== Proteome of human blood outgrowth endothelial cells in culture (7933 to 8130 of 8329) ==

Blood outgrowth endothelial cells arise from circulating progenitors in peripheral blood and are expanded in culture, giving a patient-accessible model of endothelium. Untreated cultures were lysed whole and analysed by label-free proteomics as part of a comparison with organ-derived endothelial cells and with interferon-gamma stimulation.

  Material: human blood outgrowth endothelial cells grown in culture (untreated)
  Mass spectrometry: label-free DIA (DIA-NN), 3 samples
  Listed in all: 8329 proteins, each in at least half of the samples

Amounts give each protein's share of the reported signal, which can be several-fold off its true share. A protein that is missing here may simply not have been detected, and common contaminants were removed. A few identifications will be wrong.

  HECA Headcase protein homolog [Q9UBI9]; 1.2 ppm
  BTRC F-box/WD repeat-containing protein 1A [Q9Y297]; 1.2 ppm
  TTC33 Tetratricopeptide repeat protein 33 [Q6PID6]; 1.2 ppm
  FUT1 Galactoside alpha-(1,2)-fucosyltransferase 1 [P19526]; 1.2 ppm
  BCL9 B-cell CLL/lymphoma 9 protein [O00512]; 1.2 ppm
  HACE1 E3 ubiquitin-protein ligase HACE1 [Q8IYU2]; 1.2 ppm
  TNC Tenascin [P24821]; 1.1 ppm
  STX1A Syntaxin-1A [Q16623]; 1.1 ppm
  NSD2 Histone-lysine N-methyltransferase NSD2 [O96028]; 1.1 ppm
  CCDC28A Coiled-coil domain-containing protein 28A [Q8IWP9]; 1.1 ppm
  GBP6/GBP4 Guanylate-binding protein 6 [Q6ZN66]; 1.1 ppm
  CRYAB Alpha-crystallin B chain [P02511]; 1.1 ppm
  OPLAH 5-oxoprolinase [O14841]; 1.1 ppm
  CAMK1D Calcium/calmodulin-dependent protein kinase type 1D [Q8IU85]; 1.1 ppm
  AGGF1 Angiogenic factor with G patch and FHA domains 1 [Q8N302]; 1.1 ppm
  MBP Myelin basic protein [P02686]; 1.1 ppm
  ABCB11 Bile salt export pump [O95342]; 1.1 ppm
  KMT2C Histone-lysine N-methyltransferase 2C [Q8NEZ4]; 1.1 ppm
  PAOX Peroxisomal N(1)-acetyl-spermine/spermidine oxidase [Q6QHF9]; 1.1 ppm
  ERICH1 Glutamate-rich protein 1 [Q86X53]; 1.1 ppm
  ODC1 Ornithine decarboxylase [P11926]; 1.1 ppm
  KAT14 Cysteine-rich protein 2-binding protein [Q9H8E8]; 1.1 ppm
  PRIM2 DNA primase large subunit [P49643]; 1.1 ppm
  NFIA Nuclear factor 1 A-type [Q12857]; 1.1 ppm
  NR2C1 Nuclear receptor subfamily 2 group C member 1 [P13056]; 1.1 ppm
  GSTM4 Glutathione S-transferase Mu 4 [Q03013]; 1.1 ppm
  GINS3 DNA replication complex GINS protein PSF3 [Q9BRX5]; 1.1 ppm
  GABBR2 Gamma-aminobutyric acid type B receptor subunit 2 [O75899]; 1.1 ppm
  PIEZO2 Piezo-type mechanosensitive ion channel component 2 [Q9H5I5]; 1.1 ppm
  ADPRM Manganese-dependent ADP-ribose/CDP-alcohol diphosphatase [Q3LIE5]; 1.1 ppm
  FBXO17 F-box only protein 17 [Q96EF6]; 1.1 ppm
  TPCN2 Two pore channel protein 2 [Q8NHX9]; 1.1 ppm
  CEP290 Centrosomal protein of 290 kDa [O15078]; 1.1 ppm
  VSIG10 V-set and immunoglobulin domain-containing protein 10 [Q8N0Z9]; 1.1 ppm
  LYST Lysosomal-trafficking regulator [Q99698]; 1.1 ppm
  KLHDC2 Kelch domain-containing protein 2 [Q9Y2U9]; 1.1 ppm
  FZR1 Fizzy-related protein homolog [Q9UM11]; 1.1 ppm
  PAGR1 PAXIP1-associated glutamate-rich protein 1 [Q9BTK6]; 1.1 ppm
  EPC1 Enhancer of polycomb homolog 1 [Q9H2F5]; 1.1 ppm
  SLC22A23 Solute carrier family 22 member 23 [A1A5C7]; 1.1 ppm
  ANKRD10 Ankyrin repeat domain-containing protein 10 [Q9NXR5]; 1.1 ppm
  HDDC2 5'-deoxynucleotidase HDDC2 [Q7Z4H3]; 1.1 ppm
  ACCS 1-aminocyclopropane-1-carboxylate synthase-like protein 1 [Q96QU6]; 1.1 ppm
  SLC37A1 Glucose-6-phosphate exchanger SLC37A1 [P57057]; 1.1 ppm
  GPT2 Alanine aminotransferase 2 [Q8TD30]; 1.1 ppm
  AGAP1 Arf-GAP with GTPase, ANK repeat and PH domain-containing protein 1 [Q9UPQ3]; 1.1 ppm
  MTNAP1 Mitochondrial nucleoid-associated protein 1 [Q9BSJ5]; 1.1 ppm
  ATP7B Copper-transporting ATPase 2 [P35670]; 1.1 ppm
  NEIL2 Endonuclease 8-like 2 [Q969S2]; 1.1 ppm
  TMEM248 Transmembrane protein 248 [Q9NWD8]; 1.1 ppm
  FST Follistatin [P19883]; 1 ppm
  HEXD Hexosaminidase D [Q8WVB3]; 1 ppm
  MPLKIP M-phase-specific PLK1-interacting protein [Q8TAP9]; 1 ppm
  CNKSR3 Connector enhancer of kinase suppressor of ras 3 [Q6P9H4]; 1 ppm
  ABITRAM Protein Abitram [Q9NX38]; 1 ppm
  UNKL Putative E3 ubiquitin-protein ligase UNKL [Q9H9P5]; 1 ppm
  QPRT Nicotinate-nucleotide pyrophosphorylase [carboxylating] [Q15274]; 1 ppm
  FRAS1 Extracellular matrix organizing protein FRAS1 [Q86XX4]; 1 ppm
  GLCCI1 Glucocorticoid-induced transcript 1 protein [Q86VQ1]; 1 ppm
  MAP3K6 Mitogen-activated protein kinase kinase kinase 6 [O95382]; 1 ppm
  NRSN2 Neurensin-2 [Q9GZP1]; 1 ppm
  SKAP2 Src kinase-associated phosphoprotein 2 [O75563]; 1 ppm
  ENTPD7 Ectonucleoside triphosphate diphosphohydrolase 7 [Q9NQZ7]; 1 ppm
  SPAG5 Sperm-associated antigen 5 [Q96R06]; 1 ppm
  CEP76 Centrosomal protein of 76 kDa [Q8TAP6]; 1 ppm
  PM20D2 Xaa-Arg dipeptidase [Q8IYS1]; 1 ppm
  PPIP5K1 Inositol hexakisphosphate and diphosphoinositol-pentakisphosphate kinase 1 [Q6PFW1]; 1 ppm
  PER1 Period circadian protein homolog 1 [O15534]; 1 ppm
  MNT Max-binding protein MNT [Q99583]; 1 ppm
  TNKS Poly [ADP-ribose] polymerase tankyrase-1 [O95271]; 1 ppm
  FAM151B Protein FAM151B [Q6UXP7]; 1 ppm
  CCP110 Centriolar coiled-coil protein of 110 kDa [O43303]; 1 ppm
  BICRA BRD4-interacting chromatin-remodeling complex-associated protein [Q9NZM4]; 1 ppm
  ATG4C Cysteine protease ATG4C [Q96DT6]; 1 ppm
  NIN Ninein [Q8N4C6]; 1 ppm
  TMEM131L Transmembrane protein 131-like [A2VDJ0]; 1 ppm
  DIS3L DIS3-like exonuclease 1 [Q8TF46]; 1 ppm
  TTK Dual specificity protein kinase TTK [P33981]; 1 ppm
  BUB1B Mitotic checkpoint serine/threonine-protein kinase BUB1 beta [O60566]; 1 ppm
  ZDHHC17 Palmitoyltransferase ZDHHC17 [Q8IUH5]; 1 ppm
  EEF2KMT Protein-lysine N-methyltransferase EEF2KMT [Q96G04]; 0.99 ppm
  BTBD2 BTB/POZ domain-containing protein 2 [Q9BX70]; 0.99 ppm
  ABHD17A Alpha/beta hydrolase domain-containing protein 17A [Q96GS6]; 0.99 ppm
  KIF4A Chromosome-associated kinesin KIF4A [O95239]; 0.99 ppm
  SLC35C2 Solute carrier family 35 member C2 [Q9NQQ7]; 0.99 ppm
  FAM219B Protein FAM219B [Q5XKK7]; 0.98 ppm
  YAE1 Protein YAE1 homolog [Q9NRH1]; 0.97 ppm
  GRPEL2 GrpE protein homolog 2, mitochondrial [Q8TAA5]; 0.97 ppm
  RUNX1 Runt-related transcription factor 1 [Q01196]; 0.97 ppm
  ZNF8 Zinc finger protein 8 [P17098]; 0.97 ppm
  PLCL2 Inactive phospholipase C-like protein 2 [Q9UPR0]; 0.97 ppm
  CWC25 Pre-mRNA-splicing factor CWC25 homolog [Q9NXE8]; 0.97 ppm
  MFHAS1 Malignant fibrous histiocytoma-amplified sequence 1 [Q9Y4C4]; 0.97 ppm
  RNF216 E3 ubiquitin-protein ligase RNF216 [Q9NWF9]; 0.96 ppm
  SYNPO2 Synaptopodin-2 [Q9UMS6]; 0.96 ppm
  TRMT2B tRNA (uracil-5-)-methyltransferase homolog B [Q96GJ1]; 0.95 ppm
  SIRT1 NAD-dependent protein deacetylase sirtuin-1 [Q96EB6]; 0.95 ppm
  TICAM1 TIR domain-containing adapter molecule 1 [Q8IUC6]; 0.95 ppm
  OXNAD1 Oxidoreductase NAD-binding domain-containing protein 1 [Q96HP4]; 0.95 ppm
  FBXL2 F-box/LRR-repeat protein 2 [Q9UKC9]; 0.95 ppm
  AZI2 5-azacytidine-induced protein 2 [Q9H6S1]; 0.94 ppm
  UCK1 Uridine-cytidine kinase 1 [Q9HA47]; 0.94 ppm
  TMEM134 Transmembrane protein 134 [Q9H6X4]; 0.94 ppm
  NPRL2 GATOR1 complex protein NPRL2 [Q8WTW4]; 0.94 ppm
  PRIM1 DNA primase small subunit [P49642]; 0.94 ppm
  GTDC1 tRNA-queuosine alpha-mannosyltransferase [Q4AE62]; 0.94 ppm
  ARMCX4 Armadillo repeat-containing X-linked protein 4 [Q5H9R4]; 0.94 ppm
  RNF130 E3 ubiquitin-protein ligase RNF130 [Q86XS8]; 0.94 ppm
  TUSC1 Tumor suppressor candidate gene 1 protein [Q2TAM9]; 0.94 ppm
  PCDHGA11 Protocadherin gamma-A11 [Q9Y5H2]; 0.93 ppm
  CEND1 Cell cycle exit and neuronal differentiation protein 1 [Q8N111]; 0.93 ppm
  LRIG2 Leucine-rich repeats and immunoglobulin-like domains protein 2 [O94898]; 0.93 ppm
  NFKBIL1 NF-kappa-B inhibitor-like protein 1 [Q9UBC1]; 0.93 ppm
  ING2 Inhibitor of growth protein 2 [Q9H160]; 0.93 ppm
  AREL1 Apoptosis-resistant E3 ubiquitin protein ligase 1 [O15033]; 0.92 ppm
  CHD9 Chromodomain-helicase-DNA-binding protein 9 [Q3L8U1]; 0.92 ppm
  HOMEZ Homeobox and leucine zipper protein Homez [Q8IX15]; 0.92 ppm
  ZKSCAN8 Zinc finger protein with KRAB and SCAN domains 8 [Q15776]; 0.92 ppm
  RGMB Repulsive guidance molecule B [Q6NW40]; 0.92 ppm
  FAM171B Protein FAM171B [Q6P995]; 0.92 ppm
  PHF12 PHD finger protein 12 [Q96QT6]; 0.92 ppm
  LMTK2 Serine/threonine-protein kinase LMTK2 [Q8IWU2]; 0.92 ppm
  CPS1 Carbamoyl-phosphate synthase [ammonia], mitochondrial [P31327]; 0.92 ppm
  SINHCAF SIN3-HDAC complex-associated factor [Q9NP50]; 0.92 ppm
  TAF3 Transcription initiation factor TFIID subunit 3 [Q5VWG9]; 0.91 ppm
  MARK1 Serine/threonine-protein kinase MARK1 [Q9P0L2]; 0.91 ppm
  C16orf87 UPF0547 protein C16orf87 [Q6PH81]; 0.91 ppm
  JAM2 Junctional adhesion molecule B [P57087]; 0.91 ppm
  SKP2 S-phase kinase-associated protein 2 [Q13309]; 0.91 ppm
  DHDDS Dehydrodolichyl diphosphate synthase complex subunit DHDDS [Q86SQ9]; 0.91 ppm
  WDR35 WD repeat-containing protein 35 [Q9P2L0]; 0.91 ppm
  CWF19L2 CWF19-like protein 2 [Q2TBE0]; 0.91 ppm
  KANSL1 KAT8 regulatory NSL complex subunit 1 [Q7Z3B3]; 0.91 ppm
  DNAJC15 DnaJ homolog subfamily C member 15 [Q9Y5T4]; 0.9 ppm
  SP2 Transcription factor Sp2 [Q02086]; 0.9 ppm
  N4BP2L2 NEDD4-binding protein 2-like 2 [Q92802]; 0.9 ppm
  HOPX Homeodomain-only protein [Q9BPY8]; 0.89 ppm
  ZNHIT1 Zinc finger HIT domain-containing protein 1 [O43257]; 0.89 ppm
  SENP8 Sentrin-specific protease 8 [Q96LD8]; 0.89 ppm
  ZNF770 Zinc finger protein 770 [Q6IQ21]; 0.89 ppm
  SPC24 Kinetochore protein Spc24 [Q8NBT2]; 0.89 ppm
  FAM118A Protein FAM118A [Q9NWS6]; 0.88 ppm
  ENTPD4 Ectonucleoside triphosphate diphosphohydrolase 4 [Q9Y227]; 0.88 ppm
  MELTF Melanotransferrin [P08582]; 0.88 ppm
  HMGXB3 HMG domain-containing protein 3 [Q12766]; 0.88 ppm
  PCDHB13 Protocadherin beta-13 [Q9Y5F0]; 0.88 ppm
  EBI3 Interleukin-27 subunit beta [Q14213]; 0.88 ppm
  PCGF2 Polycomb group RING finger protein 2 [P35227]; 0.88 ppm
  CDCA7L Cell division cycle-associated 7-like protein [Q96GN5]; 0.88 ppm
  MAZ Myc-associated zinc finger protein [P56270]; 0.87 ppm
  TRAF3IP2 E3 ubiquitin ligase TRAF3IP2 [O43734]; 0.87 ppm
  TPRN Taperin [Q4KMQ1]; 0.87 ppm
  OFD1 Centriole and centriolar satellite protein OFD1 [O75665]; 0.87 ppm
  INAFM2 Putative transmembrane protein INAFM2 [P0DMQ5]; 0.86 ppm
  DCP2 m7GpppN-mRNA hydrolase [Q8IU60]; 0.86 ppm
  PCDH19 Protocadherin-19 [Q8TAB3]; 0.86 ppm
  KLF12 Krueppel-like factor 12 [Q9Y4X4]; 0.86 ppm
  CPT1C Palmitoyl thioesterase CPT1C [Q8TCG5]; 0.86 ppm
  R3HDM2 R3H domain-containing protein 2 [Q9Y2K5]; 0.86 ppm
  KIF20A Kinesin-like protein KIF20A [O95235]; 0.86 ppm
  RFXAP Regulatory factor X-associated protein [O00287]; 0.86 ppm
  LRIG3 Leucine-rich repeats and immunoglobulin-like domains protein 3 [Q6UXM1]; 0.85 ppm
  HVCN1 Voltage-gated hydrogen channel 1 [Q96D96]; 0.85 ppm
  CD302 CD302 antigen [Q8IX05]; 0.85 ppm
  ATP2B2 Plasma membrane calcium-transporting ATPase 2 [Q01814]; 0.85 ppm
  LRRC8B Volume-regulated anion channel subunit LRRC8B [Q6P9F7]; 0.85 ppm
  EID2 EP300-interacting inhibitor of differentiation 2 [Q8N6I1]; 0.85 ppm
  RASGRP3 Ras guanyl-releasing protein 3 [Q8IV61]; 0.85 ppm
  ARID4A AT-rich interactive domain-containing protein 4A [P29374]; 0.85 ppm
  ADIPOR1 Adiponectin receptor protein 1 [Q96A54]; 0.85 ppm
  CHTF18 Chromosome transmission fidelity protein 18 homolog [Q8WVB6]; 0.84 ppm
  NCOA2 Nuclear receptor coactivator 2 [Q15596]; 0.84 ppm
  RINL Ras and Rab interactor-like protein [Q6ZS11]; 0.84 ppm
  CLIC3 Chloride intracellular channel protein 3 [O95833]; 0.83 ppm
  CTC1 CST complex subunit CTC1 [Q2NKJ3]; 0.83 ppm
  DYNC2I2 Cytoplasmic dynein 2 intermediate chain 2 [Q96EX3]; 0.83 ppm
  PASK PAS domain-containing serine/threonine-protein kinase [Q96RG2]; 0.82 ppm
  ZNF189 Zinc finger protein 189 [O75820]; 0.82 ppm
  TACC3 Transforming acidic coiled-coil-containing protein 3 [Q9Y6A5]; 0.82 ppm
  FZD8 Frizzled-8 [Q9H461]; 0.82 ppm
  OTUD5 OTU domain-containing protein 5 [Q96G74]; 0.81 ppm
  EAPP E2F-associated phosphoprotein [Q56P03]; 0.81 ppm
  ZNF106 Zinc finger protein 106 [Q9H2Y7]; 0.81 ppm
  MAML2 Mastermind-like protein 2 [Q8IZL2]; 0.81 ppm
  LDLRAD3 Low-density lipoprotein receptor class A domain-containing protein 3 [Q86YD5]; 0.81 ppm
  RIMKLB Beta-citrylglutamate synthase B [Q9ULI2]; 0.81 ppm
  USP53 Ubiquitin carboxyl-terminal hydrolase 53 [Q70EK8]; 0.81 ppm
  C9orf72 Guanine nucleotide exchange factor C9orf72 [Q96LT7]; 0.8 ppm
  GLYCTK Glycerate kinase [Q8IVS8]; 0.8 ppm
  TOPBP1 DNA topoisomerase 2-binding protein 1 [Q92547]; 0.8 ppm
  INO80B INO80 complex subunit B [Q9C086]; 0.8 ppm
  ZBTB20 Zinc finger and BTB domain-containing protein 20 [Q9HC78]; 0.8 ppm
  PCDH7 Protocadherin-7 [O60245]; 0.79 ppm
  TP53 Cellular tumor antigen p53 [P04637]; 0.79 ppm
  CXCL16 C-X-C motif chemokine 16 [Q9H2A7]; 0.79 ppm
  RFFL E3 ubiquitin-protein ligase rififylin [Q8WZ73]; 0.79 ppm
  PCGF6 Polycomb group RING finger protein 6 [Q9BYE7]; 0.78 ppm
  PLEKHG4 Puratrophin-1 [Q58EX7]; 0.78 ppm